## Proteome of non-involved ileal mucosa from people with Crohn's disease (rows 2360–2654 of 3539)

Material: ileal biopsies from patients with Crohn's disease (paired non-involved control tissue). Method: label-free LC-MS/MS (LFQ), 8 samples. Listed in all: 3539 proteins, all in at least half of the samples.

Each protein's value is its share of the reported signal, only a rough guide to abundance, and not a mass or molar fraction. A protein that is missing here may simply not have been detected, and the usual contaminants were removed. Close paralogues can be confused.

* CHGB, Secretogranin-1 [P05060]  20 ppm
* PEF1, Peflin [Q9UBV8]  20 ppm
* RUFY1, RUN and FYVE domain-containing protein 1 [Q96T51]  20 ppm
* PRPF3, U4/U6 small nuclear ribonucleoprotein Prp3 [O43395]  20 ppm
* NCK2, Cytoplasmic protein NCK2 [O43639]  20 ppm
* SMCHD1, Structural maintenance of chromosomes flexible hinge domain-containing protein 1 [A6NHR9]  20 ppm
* PDIA2, Protein disulfide-isomerase A2 [Q13087]  20 ppm
* U2AF1/U2AF1L4, Splicing factor U2AF 35 kDa subunit [Q01081]  20 ppm
* WBP11, WW domain-binding protein 11 [Q9Y2W2]  20 ppm
* EBP, 3-beta-hydroxysteroid-Delta(8),Delta(7)-isomerase [Q15125]  20 ppm, detected in 6 of 8
* FMNL1, Formin-like protein 1 [O95466]  20 ppm
* BRK1, Protein BRICK1 [Q8WUW1]  20 ppm, detected in 7 of 8
* MRPL11, Large ribosomal subunit protein uL11m [Q9Y3B7]  20 ppm, detected in 7 of 8
* RAB5B, Ras-related protein Rab-5B [P61020]  20 ppm, detected in 7 of 8
* ZC3H14, Zinc finger CCCH domain-containing protein 14 [Q6PJT7]  20 ppm, detected in 7 of 8
* SMU1, WD40 repeat-containing protein SMU1 [Q2TAY7]  20 ppm
* P4HA1, Prolyl 4-hydroxylase subunit alpha-1 [P13674]  19 ppm, detected in 4 of 8
* PPP1R12B, Protein phosphatase 1 regulatory subunit 12B [O60237]  19 ppm, detected in 7 of 8
* VPS11, Vacuolar protein sorting-associated protein 11 homolog [Q9H270]  19 ppm
* NIBAN1, Protein Niban 1 [Q9BZQ8]  19 ppm, detected in 7 of 8
* QSOX1, Sulfhydryl oxidase 1 [O00391]  19 ppm, detected in 7 of 8
* DTX3L, E3 ubiquitin-protein ligase DTX3L [Q8TDB6]  19 ppm
* NAGA, Alpha-N-acetylgalactosaminidase [P17050]  19 ppm
* ERLIN1, Erlin-1 [O75477]  19 ppm
* MCFD2, Multiple coagulation factor deficiency protein 2 [Q8NI22]  19 ppm, detected in 7 of 8
* BZW2, eIF5-mimic protein 1 [Q9Y6E2]  19 ppm
* MGLL, Monoglyceride lipase [Q99685]  19 ppm
* HLA-F, HLA class I histocompatibility antigen, alpha chain F [P30511]  19 ppm
* CDHR5, Cadherin-related family member 5 [Q9HBB8]  19 ppm
* MRPS6, Small ribosomal subunit protein bS6m [P82932]  19 ppm
* UFD1, Ubiquitin recognition factor in ER-associated degradation protein 1 [Q92890]  19 ppm
* PITHD1, PITH domain-containing protein 1 [Q9GZP4]  19 ppm
* NCF2, Neutrophil cytosol factor 2 [P19878]  19 ppm
* FUS, RNA-binding protein FUS [P35637]  19 ppm, detected in 6 of 8
* CYBA, Cytochrome b-245 light chain [P13498]  19 ppm, detected in 5 of 8
* VPS33A, Vacuolar protein sorting-associated protein 33A [Q96AX1]  19 ppm, detected in 6 of 8
* MTX1, Metaxin-1 [Q13505]  19 ppm
* GUCY1B1, Guanylate cyclase soluble subunit beta-1 [Q02153]  19 ppm, detected in 4 of 8
* STAM2, Signal transducing adapter molecule 2 [O75886]  19 ppm
* TRAPPC8, Trafficking protein particle complex subunit 8 [Q9Y2L5]  19 ppm
* CAPN5, Calpain-5 [O15484]  19 ppm, detected in 7 of 8
* NUMB, Protein numb homolog [P49757]  19 ppm
* CIB1, Calcium and integrin-binding protein 1 [Q99828]  19 ppm, detected in 7 of 8
* SERPINF2, Alpha-2-antiplasmin [P08697]  19 ppm, detected in 7 of 8
* TNS3, Tensin-3 [Q68CZ2]  19 ppm
* GOLGA5, Golgin subfamily A member 5 [Q8TBA6]  19 ppm
* TIMM8A, Mitochondrial import inner membrane translocase subunit Tim8 A [O60220]  19 ppm
* COPS6, COP9 signalosome complex subunit 6 [Q7L5N1]  19 ppm, detected in 7 of 8
* SELENOF, Selenoprotein F [O60613]  19 ppm, detected in 6 of 8
* PCSK1N, ProSAAS [Q9UHG2]  19 ppm
* BST2, Bone marrow stromal antigen 2 [Q10589]  19 ppm, detected in 5 of 8
* COX6C, Cytochrome c oxidase subunit 6C [P09669]  19 ppm, detected in 7 of 8
* MRPS27, Small ribosomal subunit protein mS27 [Q92552]  19 ppm
* SHPK, Sedoheptulokinase [Q9UHJ6]  19 ppm, detected in 7 of 8
* MRE11, Double-strand break repair protein MRE11 [P49959]  19 ppm
* BCAM, Basal cell adhesion molecule [P50895]  19 ppm
* CHP2, Calcineurin B homologous protein 2 [O43745]  19 ppm
* ABRACL, Costars family protein ABRACL [Q9P1F3]  19 ppm
* EXOC3, Exocyst complex component 3 [O60645]  19 ppm
* PI4K2A, Phosphatidylinositol 4-kinase type 2-alpha [Q9BTU6]  18 ppm
* GCLM, Glutamate--cysteine ligase regulatory subunit [P48507]  18 ppm, detected in 7 of 8
* NFKB2, Nuclear factor NF-kappa-B p100 subunit [Q00653]  18 ppm
* FBLL1, RNA 2'-O-methyltransferase FBLL1 [A6NHQ2]  18 ppm, detected in 6 of 8
* NDUFB7, NADH dehydrogenase [ubiquinone] 1 beta subcomplex subunit 7 [P17568]  18 ppm
* NENF, Neudesin [Q9UMX5]  18 ppm
* PIN1, Peptidyl-prolyl cis-trans isomerase NIMA-interacting 1 [Q13526]  18 ppm
* RAB3GAP1, Rab3 GTPase-activating protein catalytic subunit [Q15042]  18 ppm
* NCKAP1L, Nck-associated protein 1-like [P55160]  18 ppm
* H6PD, GDH/6PGL endoplasmic bifunctional protein [O95479]  18 ppm
* PPP1R2/PPP1R2B, Protein phosphatase inhibitor 2 [P41236]  18 ppm
* INPP1, Inositol polyphosphate 1-phosphatase [P49441]  18 ppm
* IFIT3, Interferon-induced protein with tetratricopeptide repeats 3 [O14879]  18 ppm
* DTYMK, Thymidylate kinase [P23919]  18 ppm
* ACSF3, Malonate--CoA ligase ACSF3, mitochondrial [Q4G176]  18 ppm, detected in 7 of 8
* TIMM10, Mitochondrial import inner membrane translocase subunit Tim10 [P62072]  18 ppm
* BRI3BP, BRI3-binding protein [Q8WY22]  18 ppm, detected in 4 of 8
* LPCAT2, Lysophosphatidylcholine acyltransferase 2 [Q7L5N7]  18 ppm
* CNN2, Calponin-2 [Q99439]  18 ppm
* IRF2BP2, Interferon regulatory factor 2-binding protein 2 [Q7Z5L9]  18 ppm
* ITGAM, Integrin alpha-M [P11215]  18 ppm, detected in 7 of 8
* RABGAP1, Rab GTPase-activating protein 1 [Q9Y3P9]  18 ppm
* PRR15, Proline-rich protein 15 [Q8IV56]  18 ppm
* PLXNB2, Plexin-B2 [O15031]  18 ppm
* FECH, Ferrochelatase, mitochondrial [P22830]  18 ppm, detected in 7 of 8
* COPG2, Coatomer subunit gamma-2 [Q9UBF2]  18 ppm
* OPTN, Optineurin [Q96CV9]  18 ppm
* PPIF, Peptidyl-prolyl cis-trans isomerase F, mitochondrial [P30405]  18 ppm, detected in 7 of 8
* MRPL39, Large ribosomal subunit protein mL39 [Q9NYK5]  18 ppm
* CHMP4A, Charged multivesicular body protein 4a [Q9BY43]  18 ppm, detected in 7 of 8
* RPL34, Large ribosomal subunit protein eL34 [P49207]  18 ppm, detected in 7 of 8
* SYNJ2BP, Synaptojanin-2-binding protein [P57105]  18 ppm
* KIAA2013, Uncharacterized protein KIAA2013 [Q8IYS2]  18 ppm, detected in 6 of 8
* SIAE, Sialate O-acetylesterase [Q9HAT2]  18 ppm, detected in 6 of 8
* TGFB1I1, Transforming growth factor beta-1-induced transcript 1 protein [O43294]  18 ppm
* GYG1, Glycogenin-1 [P46976]  18 ppm
* TMX3, Protein disulfide-isomerase TMX3 [Q96JJ7]  18 ppm
* SRSF10, Serine/arginine-rich splicing factor 10 [O75494]  18 ppm, detected in 7 of 8
* LARP1, La-related protein 1 [Q6PKG0]  18 ppm
* IRAG1, Inositol 1,4,5-triphosphate receptor associated 1 [Q9Y6F6]  18 ppm
* SNTB2, Beta-2-syntrophin [Q13425]  18 ppm
* PPP3R1, Calcineurin subunit B type 1 [P63098]  18 ppm, detected in 7 of 8
* CNPY3, Protein canopy homolog 3 [Q9BT09]  18 ppm
* LNPK, Endoplasmic reticulum junction formation protein lunapark [Q9C0E8]  18 ppm, detected in 7 of 8
* SUPT6H, Transcription elongation factor SPT6 [Q7KZ85]  18 ppm
* COG4, Conserved oligomeric Golgi complex subunit 4 [Q9H9E3]  18 ppm
* POLR2E, DNA-directed RNA polymerases I, II, and III subunit RPABC1 [P19388]  17 ppm
* TEP1, Telomerase protein component 1 [Q99973]  17 ppm, detected in 7 of 8
* VPS36, Vacuolar protein-sorting-associated protein 36 [Q86VN1]  17 ppm
* NOLC1, Nucleolar and coiled-body phosphoprotein 1 [Q14978]  17 ppm
* MICAL1, [F-actin]-monooxygenase MICAL1 [Q8TDZ2]  17 ppm
* IFI35, Interferon-induced 35 kDa protein [P80217]  17 ppm, detected in 7 of 8
* RAP1GDS1, Rap1 GTPase-GDP dissociation stimulator 1 [P52306]  17 ppm, detected in 5 of 8
* MRPS34, Small ribosomal subunit protein mS34 [P82930]  17 ppm
* NADSYN1, Glutamine-dependent NAD(+) synthetase [Q6IA69]  17 ppm, detected in 7 of 8
* IL4I1, L-amino-acid oxidase [Q96RQ9]  17 ppm, detected in 7 of 8
* EXOC4, Exocyst complex component 4 [Q96A65]  17 ppm
* RCSD1, CapZ-interacting protein [Q6JBY9]  17 ppm
* DAP3, Small ribosomal subunit protein mS29 [P51398]  17 ppm
* THOP1, Thimet oligopeptidase [P52888]  17 ppm
* ITGA5, Integrin alpha-5 [P08648]  17 ppm
* RBM10, RNA-binding protein 10 [P98175]  17 ppm
* VPS4A, Vacuolar protein sorting-associated protein 4A [Q9UN37]  17 ppm, detected in 7 of 8
* DAB2, Disabled homolog 2 [P98082]  17 ppm
* RABGGTB, Geranylgeranyl transferase type-2 subunit beta [P53611]  17 ppm
* PMPCA, Mitochondrial-processing peptidase subunit alpha [Q10713]  17 ppm
* CREB1/ATF1, Cyclic AMP-responsive element-binding protein 1 [P16220]  17 ppm, detected in 7 of 8
* HINT3, Adenosine 5'-monophosphoramidase HINT3 [Q9NQE9]  17 ppm
* TBC1D23, TBC1 domain family member 23 [Q9NUY8]  17 ppm
* MRPL37, Large ribosomal subunit protein mL37 [Q9BZE1]  17 ppm
* ALOX5, Polyunsaturated fatty acid 5-lipoxygenase [P09917]  17 ppm
* PTGIS, Prostacyclin synthase [Q16647]  17 ppm, detected in 6 of 8
* CBFB, Core-binding factor subunit beta [Q13951]  17 ppm
* PPP1R8, Nuclear inhibitor of protein phosphatase 1 [Q12972]  17 ppm
* STK10, Serine/threonine-protein kinase 10 [O94804]  17 ppm
* SCRN1, Secernin-1 [Q12765]  17 ppm
* BUD31, Protein BUD31 homolog [P41223]  17 ppm, detected in 7 of 8
* ELMO1, Engulfment and cell motility protein 1 [Q92556]  17 ppm
* YTHDF3/YTHDF1, YTH domain-containing family protein 3 [Q7Z739]  17 ppm, detected in 7 of 8
* SLC4A7, Sodium bicarbonate cotransporter 3 [Q9Y6M7]  17 ppm, detected in 6 of 8
* HSD17B8, (3R)-3-hydroxyacyl-CoA dehydrogenase [Q92506]  17 ppm
* BAG1, BAG family molecular chaperone regulator 1 [Q99933]  17 ppm, detected in 6 of 8
* MRPL1, Large ribosomal subunit protein uL1m [Q9BYD6]  17 ppm
* TCOF1, Treacle protein [Q13428]  17 ppm
* LSM3, U6 snRNA-associated Sm-like protein LSm3 [P62310]  17 ppm, detected in 4 of 8
* BAZ1B, Tyrosine-protein kinase BAZ1B [Q9UIG0]  17 ppm
* GTF2B, Transcription initiation factor IIB [Q00403]  17 ppm
* CDK11A/CDK11B, Cyclin-dependent kinase 11A [Q9UQ88]  16 ppm
* CLYBL, Citramalyl-CoA lyase, mitochondrial [Q8N0X4]  16 ppm, detected in 6 of 8
* VBP1, Prefoldin subunit 3 [P61758]  16 ppm
* TBXAS1, Thromboxane-A synthase [P24557]  16 ppm
* USP10, Ubiquitin carboxyl-terminal hydrolase 10 [Q14694]  16 ppm
* C1QA, Complement C1q subcomponent subunit A [P02745]  16 ppm, detected in 4 of 8
* DOCK2, Dedicator of cytokinesis protein 2 [Q92608]  16 ppm
* FCSK, L-fucose kinase [Q8N0W3]  16 ppm
* CSNK1A1, Casein kinase I isoform alpha [P48729]  16 ppm
* FSCN1, Fascin [Q16658]  16 ppm
* SUSD2, Sushi domain-containing protein 2 [Q9UGT4]  16 ppm
* VMP1, Vacuole membrane protein 1 [Q96GC9]  16 ppm
* COX17, Cytochrome c oxidase copper chaperone [Q14061]  16 ppm, detected in 5 of 8
* REXO2, Oligoribonuclease, mitochondrial [Q9Y3B8]  16 ppm, detected in 7 of 8
* HLA-DMA, HLA class II histocompatibility antigen, DM alpha chain [P28067]  16 ppm, detected in 7 of 8
* ZW10, Centromere/kinetochore protein zw10 homolog [O43264]  16 ppm
* COG3, Conserved oligomeric Golgi complex subunit 3 [Q96JB2]  16 ppm
* P3H1, Prolyl 3-hydroxylase 1 [Q32P28]  16 ppm
* NCK1, SH2/SH3 adapter protein NCK1 [P16333]  16 ppm
* BACC1, BPTF-associated chromatin complex component 1 [Q8IXM2]  16 ppm, detected in 7 of 8
* ACAP2, Arf-GAP with coiled-coil, ANK repeat and PH domain-containing protein 2 [Q15057]  16 ppm
* ADPRS, ADP-ribosylhydrolase ARH3 [Q9NX46]  16 ppm
* U2SURP, U2 snRNP-associated SURP motif-containing protein [O15042]  16 ppm
* EEF1E1, Eukaryotic translation elongation factor 1 epsilon-1 [O43324]  16 ppm, detected in 7 of 8
* LAMC2, Laminin subunit gamma-2 [Q13753]  16 ppm
* IGF2BP2, Insulin-like growth factor 2 mRNA-binding protein 2 [Q9Y6M1]  16 ppm
* GHDC, GH3 domain-containing protein [Q8N2G8]  16 ppm
* RBM3, RNA-binding protein 3 [P98179]  16 ppm, detected in 7 of 8
* SEL1L, Protein sel-1 homolog 1 [Q9UBV2]  16 ppm
* FCGRT, IgG receptor FcRn large subunit p51 [P55899]  16 ppm
* ZFR, Zinc finger RNA-binding protein [Q96KR1]  16 ppm
* PAFAH1B3, Platelet-activating factor acetylhydrolase IB subunit alpha1 [Q15102]  16 ppm, detected in 7 of 8
* SPCS1, Signal peptidase complex subunit 1 [Q9Y6A9]  16 ppm, detected in 7 of 8
* CNNM4, Metal transporter CNNM4 [Q6P4Q7]  16 ppm
* TSTD1, Thiosulfate:glutathione sulfurtransferase [Q8NFU3]  16 ppm, detected in 6 of 8
* NUP133, Nuclear pore complex protein Nup133 [Q8WUM0]  16 ppm
* PEX14, Peroxisomal membrane protein PEX14 [O75381]  16 ppm
* EFL1, Elongation factor-like GTPase 1 [Q7Z2Z2]  16 ppm
* PMVK, Phosphomevalonate kinase [Q15126]  16 ppm, detected in 6 of 8
* NUP107, Nuclear pore complex protein Nup107 [P57740]  16 ppm
* ABLIM1, Actin-binding LIM protein 1 [O14639]  16 ppm
* MRPL9, Large ribosomal subunit protein bL9m [Q9BYD2]  16 ppm
* CES3, Carboxylesterase 3 [Q6UWW8]  16 ppm, detected in 7 of 8
* ABCC3, ATP-binding cassette sub-family C member 3 [O15438]  16 ppm
* MRPS35, Small ribosomal subunit protein mS35 [P82673]  16 ppm
* ACAD10, Acyl-CoA dehydrogenase family member 10 [Q6JQN1]  16 ppm, detected in 4 of 8
* USP39, Ubiquitin carboxyl-terminal hydrolase 39 [Q53GS9]  16 ppm
* TAX1BP3, Tax1-binding protein 3 [O14907]  15 ppm, detected in 4 of 8
* NUDT12, NAD-capped RNA hydrolase NUDT12 [Q9BQG2]  15 ppm, detected in 7 of 8
* NUP50, Nuclear pore complex protein Nup50 [Q9UKX7]  15 ppm, detected in 7 of 8
* PPP2R5E, Serine/threonine-protein phosphatase 2A 56 kDa regulatory subunit epsilon isoform [Q16537]  15 ppm
* HK3, Hexokinase-3 [P52790]  15 ppm, detected in 6 of 8
* DBN1, Drebrin [Q16643]  15 ppm, detected in 6 of 8
* NEXN, Nexilin [Q0ZGT2]  15 ppm
* NECAP1, Adaptin ear-binding coat-associated protein 1 [Q8NC96]  15 ppm, detected in 6 of 8
* SQSTM1, Sequestosome-1 [Q13501]  15 ppm
* SPATS2L, SPATS2-like protein [Q9NUQ6]  15 ppm
* PTGR3, Prostaglandin reductase 3 [Q8N4Q0]  15 ppm, detected in 7 of 8
* DLG3, Disks large homolog 3 [Q92796]  15 ppm
* PON1, Serum paraoxonase/arylesterase 1 [P27169]  15 ppm, detected in 6 of 8
* SLC44A2, Choline transporter-like protein 2 [Q8IWA5]  15 ppm, detected in 6 of 8
* MRPL27, Large ribosomal subunit protein bL27m [Q9P0M9]  15 ppm, detected in 7 of 8
* SAT2, Thialysine N-epsilon-acetyltransferase [Q96F10]  15 ppm, detected in 7 of 8
* DAPK3, Death-associated protein kinase 3 [O43293]  15 ppm
* CRELD2, Protein disulfide isomerase CRELD2 [Q6UXH1]  15 ppm
* PALM2AKAP2, PALM2-AKAP2 fusion protein [Q9Y2D5]  15 ppm
* MRPS26, Small ribosomal subunit protein mS26 [Q9BYN8]  15 ppm
* ZNF638, Zinc finger protein 638 [Q14966]  15 ppm
* DCTN4, Dynactin subunit 4 [Q9UJW0]  15 ppm
* TATDN1, Deoxyribonuclease TATDN1 [Q6P1N9]  15 ppm
* CUL2, Cullin-2 [Q13617]  15 ppm, detected in 7 of 8
* TRNT1, CCA tRNA nucleotidyltransferase 1, mitochondrial [Q96Q11]  15 ppm
* ACAD11, Acyl-CoA dehydrogenase family member 11 [Q709F0]  15 ppm
* PDS5B, Sister chromatid cohesion protein PDS5 homolog B [Q9NTI5]  15 ppm
* STK26, Serine/threonine-protein kinase 26 [Q9P289]  15 ppm
* UROD, Uroporphyrinogen decarboxylase [P06132]  15 ppm
* DNAJA3, DnaJ homolog subfamily A member 3, mitochondrial [Q96EY1]  15 ppm, detected in 7 of 8
* SPINK1, Serine protease inhibitor Kazal-type 1 [P00995]  15 ppm, detected in 7 of 8
* NDUFAF2, NADH dehydrogenase [ubiquinone] 1 alpha subcomplex assembly factor 2 [Q8N183]  15 ppm, detected in 7 of 8
* PTPN11, Tyrosine-protein phosphatase non-receptor type 11 [Q06124]  15 ppm
* LPGAT1, Acyl-CoA:lysophosphatidylglycerol acyltransferase 1 [Q92604]  15 ppm
* CANT1, Soluble calcium-activated nucleotidase 1 [Q8WVQ1]  15 ppm
* MRPL44, Large ribosomal subunit protein mL44 [Q9H9J2]  15 ppm
* GAP43, Neuromodulin [P17677]  15 ppm, detected in 7 of 8
* UBA5, Ubiquitin-like modifier-activating enzyme 5 [Q9GZZ9]  15 ppm
* AKAP1, A-kinase anchor protein 1, mitochondrial [Q92667]  15 ppm
* PPP4R3A, Serine/threonine-protein phosphatase 4 regulatory subunit 3A [Q6IN85]  15 ppm, detected in 7 of 8
* TOLLIP, Toll-interacting protein [Q9H0E2]  15 ppm, detected in 7 of 8
* BID, BH3-interacting domain death agonist [P55957]  15 ppm
* MRPL15, Large ribosomal subunit protein uL15m [Q9P015]  15 ppm
* CIAO2A, Cytosolic iron-sulfur assembly component 2A [Q9H5X1]  15 ppm, detected in 6 of 8
* MRPS18B, Small ribosomal subunit protein mS40 [Q9Y676]  15 ppm
* SLC2A1, Solute carrier family 2, facilitated glucose transporter member 1 [P11166]  15 ppm
* PFKM, ATP-dependent 6-phosphofructokinase, muscle type [P08237]  15 ppm, detected in 6 of 8
* DNAJC5, DnaJ homolog subfamily C member 5 [Q9H3Z4]  15 ppm
* MPRIP, Myosin phosphatase Rho-interacting protein [Q6WCQ1]  15 ppm, detected in 7 of 8
* STAMBP, STAM-binding protein [O95630]  15 ppm, detected in 6 of 8
* PAPSS1, Bifunctional 3'-phosphoadenosine 5'-phosphosulfate synthase 1 [O43252]  15 ppm, detected in 7 of 8
* SUN1, SUN domain-containing protein 1 [O94901]  15 ppm
* KPNA3, Importin subunit alpha-4 [O00505]  15 ppm
* VPS35L, VPS35 endosomal protein-sorting factor-like [Q7Z3J2]  15 ppm, detected in 7 of 8
* LEMD2, LEM domain-containing protein 2 [Q8NC56]  15 ppm, detected in 7 of 8
* DTNA, Dystrobrevin alpha [Q9Y4J8]  15 ppm
* DNMT1, DNA (cytosine-5)-methyltransferase 1 [P26358]  15 ppm, detected in 7 of 8
* COMMD3, COMM domain-containing protein 3 [Q9UBI1]  15 ppm, detected in 7 of 8
* TM9SF1, Transmembrane 9 superfamily member 1 [O15321]  15 ppm, detected in 5 of 8
* TBC1D13, TBC1 domain family member 13 [Q9NVG8]  15 ppm, detected in 7 of 8
* NAT1, Arylamine N-acetyltransferase 1 [P18440]  15 ppm, detected in 7 of 8
* SEPHS1, Selenide, water dikinase 1 [P49903]  15 ppm, detected in 7 of 8
* UNC45A, Protein unc-45 homolog A [Q9H3U1]  15 ppm
* SDC1, Syndecan-1 [P18827]  15 ppm
* KBTBD11, Kelch repeat and BTB domain-containing protein 11 [O94819]  14 ppm, detected in 7 of 8
* SKIC2, Superkiller complex protein 2 [Q15477]  14 ppm, detected in 7 of 8
* ANK2, Ankyrin-2 [Q01484]  14 ppm, detected in 6 of 8
* DIS3, Exosome complex exonuclease RRP44 [Q9Y2L1]  14 ppm
* EPN1, Epsin-1 [Q9Y6I3]  14 ppm
* ABHD16A, Phosphatidylserine lipase ABHD16A [O95870]  14 ppm
* KLC1, Kinesin light chain 1 [Q07866]  14 ppm, detected in 7 of 8
* AGFG1, Arf-GAP domain and FG repeat-containing protein 1 [P52594]  14 ppm
* SMPD3, Sphingomyelin phosphodiesterase 3 [Q9NY59]  14 ppm
* VIP, VIP peptides [P01282]  14 ppm
* PRPSAP1, Phosphoribosyl pyrophosphate synthase-associated protein 1 [Q14558]  14 ppm, detected in 7 of 8
* RDH14, Retinol dehydrogenase 14 [Q9HBH5]  14 ppm
* GOLGA2, Golgin subfamily A member 2 [Q08379]  14 ppm
* NDUFB11, NADH dehydrogenase [ubiquinone] 1 beta subcomplex subunit 11, mitochondrial [Q9NX14]  14 ppm, detected in 6 of 8
* IAH1, Isoamyl acetate-hydrolyzing esterase 1 homolog [Q2TAA2]  14 ppm
* KLKB1, Plasma kallikrein [P03952]  14 ppm, detected in 6 of 8
* BTAF1, TATA-binding protein-associated factor 172 [O14981]  14 ppm, detected in 4 of 8
* CARHSP1, Calcium-regulated heat-stable protein 1 [Q9Y2V2]  14 ppm, detected in 6 of 8
* PIK3R1, Phosphatidylinositol 3-kinase regulatory subunit alpha [P27986]  14 ppm, detected in 7 of 8
* PREB, Guanine nucleotide-exchange factor SEC12 [Q9HCU5]  14 ppm, detected in 7 of 8
* NEU1, Sialidase-1 [Q99519]  14 ppm
* RDH11, Retinol dehydrogenase 11 [Q8TC12]  14 ppm, detected in 6 of 8
* RPL37A/RPL37AP8, Large ribosomal subunit protein eL43 [P61513]  14 ppm, detected in 7 of 8
* NUBP1, Cytosolic Fe-S cluster assembly factor NUBP1 [P53384]  14 ppm
* GIGYF2, GRB10-interacting GYF protein 2 [Q6Y7W6]  14 ppm, detected in 7 of 8
* METAP1, Methionine aminopeptidase 1 [P53582]  14 ppm
* NTPCR, Cancer-related nucleoside-triphosphatase [Q9BSD7]  14 ppm, detected in 7 of 8
* ACAD8, Isobutyryl-CoA dehydrogenase, mitochondrial [Q9UKU7]  14 ppm, detected in 7 of 8
* GRK2, Beta-adrenergic receptor kinase 1 [P25098]  14 ppm
* GORASP2, Golgi reassembly-stacking protein 2 [Q9H8Y8]  14 ppm
* RAE1, mRNA export factor RAE1 [P78406]  14 ppm
* AP3M1, AP-3 complex subunit mu-1 [Q9Y2T2]  14 ppm, detected in 6 of 8
* GLRX5, Glutaredoxin-related protein 5, mitochondrial [Q86SX6]  14 ppm
* ITGA3, Integrin alpha-3 [P26006]  14 ppm, detected in 7 of 8
* HEXIM1, Protein HEXIM1 [O94992]  14 ppm
* RFTN1, Raftlin [Q14699]  14 ppm
* GALNT6, Polypeptide N-acetylgalactosaminyltransferase 6 [Q8NCL4]  14 ppm
* ST6GALNAC1, Alpha-N-acetylgalactosaminide alpha-2,6-sialyltransferase 1 [Q9NSC7]  14 ppm, detected in 7 of 8